Mesocricetus auratus Hbs1l, HBS1-like protein

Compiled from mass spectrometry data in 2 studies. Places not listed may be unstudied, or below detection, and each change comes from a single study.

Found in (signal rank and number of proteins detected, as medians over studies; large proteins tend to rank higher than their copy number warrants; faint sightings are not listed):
• BHK-21 cells  rank 2300 of 7000 (1 study)
• inferior colliculus  rank 3200 of 5000 (1 study)

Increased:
• 4 °C cold exposure vs 37 °C, in hamster BHK-21 fibroblast cells: 1.3x (n=4)